== Ncbp2, Nuclear cap-binding protein subunit 2 in Rattus norvegicus ==

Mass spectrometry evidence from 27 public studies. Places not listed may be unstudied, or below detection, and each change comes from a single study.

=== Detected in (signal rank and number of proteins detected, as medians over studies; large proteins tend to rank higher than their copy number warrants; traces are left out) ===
  R28 cells [#760 of 4200 (1 study)]
  INS-1 832/13 cells [#1100 of 3200 (1 study)]
  INS-1E cells [#2500 of 10000 (1 study)]
  oligodendrocyte precursor cells [#1600 of 3400 (1 study)]
  glomerulus [#2100 of 6200 (1 study)]
  INS-1 cells [#1900 of 5000 (1 study)]
  kidney [#2200 of 6200 (4 studies, 1800 to 3400)]
  heart primordium [#2300 of 7200 (1 study)]
  bone marrow mesenchymal stromal cells [#2500 of 7300 (1 study)]
  PC12 cells [#1800 of 3900 (1 study)]
  primitive heart tube [#2600 of 7100 (1 study)]
  kidney tubules [#2500 of 5900 (1 study)]
  lung [#3100 of 7600 (2 studies, 2700 to 3400)]
  cerebellum molecular layer [#2500 of 5100 (1 study)]
  testis [#2000 of 2900 (3 studies, 1800 to 2700)]
  NR8383 cells [#2900 of 6000 (1 study)]
  cortical neurons [#2700 of 4700 (1 study)]
  cardiomyocytes [#3100 of 4700 (2 studies, 2500 to 3700)]
  hippocampus [#4200 of 8500 (2 studies, 3500 to 4900)]
  heart [#3800 of 6500 (2 studies, 3700 to 4000)]
  neurointermediate lobe of pituitary [#4400 of 7400 (2 studies, 4100 to 4700)]
  cultured neuronal cells [#4100 of 6300 (1 study)]

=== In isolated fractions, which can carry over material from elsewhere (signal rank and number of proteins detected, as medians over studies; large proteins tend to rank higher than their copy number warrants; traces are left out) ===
  INS-1E cells, nucleus [#1500 of 9300 (1 study)]
  INS-1E cells, membranes [#2500 of 9300 (1 study)]

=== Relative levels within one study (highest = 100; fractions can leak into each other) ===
  fractions of INS-1E cells: nucleus 100, whole 42, cytoplasm 38, membranes 36

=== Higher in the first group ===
  3 days of differentiation vs undifferentiated myoblasts, in membrane-enriched fraction of rat L6 myoblast cell line differentiated into myotubes: 1.7x (n=3)
  7-day myotubes vs undifferentiated myoblasts, in membrane-enriched fraction of rat L6 myoblast cell line differentiated into myotubes: 1.7x (n=3)

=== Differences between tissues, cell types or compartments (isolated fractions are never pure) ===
  cytoplasm vs total lysate, in Rattus norvegicus INS-1E cells: 1.6x lower (n=3)
  nucleus vs total lysate, in Rattus norvegicus INS-1E cells: 2.2x higher (n=3)
  testis vs kidney, in Rattus norvegicus: 1.7x higher (n=4)